**HXK2, Hexokinase-2 in Saccharomyces cerevisiae**

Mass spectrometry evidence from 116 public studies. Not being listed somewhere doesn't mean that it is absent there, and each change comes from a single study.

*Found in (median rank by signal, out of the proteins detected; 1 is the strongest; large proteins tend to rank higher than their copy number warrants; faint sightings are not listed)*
colonies	no. 57 of 2500 (1 study)
cultured cells	no. 86 of 2700 (98 studies, middle half 48 to 130)
meiotic cells	no. 290 of 2600 (1 study)
yeast bread (Triticum aestivum with Saccharomyces cerevisiae)	no. 660 of 1400 (1 study)

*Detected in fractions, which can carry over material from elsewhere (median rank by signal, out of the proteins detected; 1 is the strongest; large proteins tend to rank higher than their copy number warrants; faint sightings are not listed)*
cultured cells, soluble fraction	no. 43 of 2200 (4 studies, 19 to 140)
cultured cells, cytosol	no. 99 of 2600 (1 study)
cultured cells, insoluble fraction	no. 160 of 3000 (2 studies, 150 to 170)
cultured cells, monosome fraction F1	no. 98 of 1000 (1 study)
cultured cells, 12,000 g pellet	no. 220 of 3600 (1 study)
cultured cells, polysome fraction F2 (disomes)	no. 120 of 920 (1 study)
cultured cells, 24,000 g pellet	no. 230 of 3400 (1 study)
cultured cells, polysome fraction F3	no. 120 of 840 (1 study)
cultured cells, 6,000 g pellet	no. 280 of 4000 (1 study)
cultured cells, 3,000 g pellet	no. 290 of 3900 (1 study)
cultured cells, vacuoles	no. 180 of 1600 (4 studies, 110 to 270)
cultured cells, polysome fraction F4	no. 150 of 810 (1 study)
cultured cells, 1,000 g pellet	no. 320 of 3900 (1 study)
cultured cells, chromatin	no. 340 of 4300 (2 studies, 190 to 500)
cultured cells, heavy polysome fraction F5	no. 140 of 680 (1 study)
cultured cells, nucleus	no. 340 of 3400 (2 studies, 120 to 560)
cultured cells, 78,000 g pellet	no. 490 of 2800 (1 study)
cultured cells, mitochondria	no. 530 of 2900 (4 studies, 420 to 740)
cultured cells, ribosomes	no. 470 of 1900 (1 study)

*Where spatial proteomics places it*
cytosol	yeast cells

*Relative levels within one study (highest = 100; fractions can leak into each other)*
fractions of cultured cells: whole 100, crude membranes 16, carbonate-washed membranes 10, ER membranes, Rtn1 immunoisolation 5
fractions of cultured cells: cytosol 100, 3,000 g pellet 23, 1,000 g pellet 19, 6,000 g pellet 18, down to 78,000 g pellet 5

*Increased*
Saccharomyces cerevisiae yeast cells in beer fermentation | 24 h vs start of fermentation | 1.8x (n=2)
Saccharomyces cerevisiae chemostat cultures at dilution rate 0.2 per hour | nitrogen limitation (C/N 30) vs carbon limitation | 1.4x (n=2)
Saccharomyces cerevisiae cells | 42 °C for 60 min vs 25 °C, Hsf1-depleted Msn2/4-deleted cells | 1.7x (n=3)
Saccharomyces cerevisiae cells | Hsf1 depletion with Msn2/Msn4 deletion vs wild type, at 37 °C for 60 min | 1.6x (n=3)
Saccharomyces cerevisiae anchor-away strain cells | 42 °C for 30 min vs 25 °C, Hsf1-depleted Msn2/4-deleted cells | 1.6x (n=3)
Saccharomyces cerevisiae cells grown on synthetic minimal glucose medium for 24 h | PMR1 deletion vs wild type | 1.3x (n=3)
clarified lysate of Saccharomyces cerevisiae BY4742 cells from log-phase culture | desiccated and rehydrated soluble fraction vs total lysate | 1.5x (n=3)

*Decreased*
Saccharomyces cerevisiae BY4741 cells grown in YPD | 41°C for 4 h vs 25°C, in wild-type | 2x (n=3)
Saccharomyces cerevisiae BY4741 cells grown in YPD | tif51A-3 eIF5A mutant vs wild-type, both at 25°C | 2x (n=3)
Saccharomyces cerevisiae cells | ethanol vs glucose as carbon source, wild type | 1.7x (n=4)

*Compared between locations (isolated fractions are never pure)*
high-speed sedimentation fractions of cross-linked lysate of Saccharomyces cerevisiae cells expressing Myc-tagged Tpk3 | pellet vs supernatant fraction, unstressed | 36x lower (n=3)
Saccharomyces cerevisiae cells expressing Elo3 bait grown in SCD complete medium | Elo3-isolated ER membranes vs whole cell lysate | 4.7x lower (n=3)
Saccharomyces cerevisiae cells expressing Rtn1 bait grown in SCD complete medium | Rtn1-isolated ER membranes vs whole cell lysate | 4.2x lower (n=3)

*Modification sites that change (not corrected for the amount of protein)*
S293 phosphorylation (P04807): Saccharomyces cerevisiae cells grown in SD medium | 8 days of starvation vs exponential growth, both untreated | quantified only in day 8 untreated (n=3)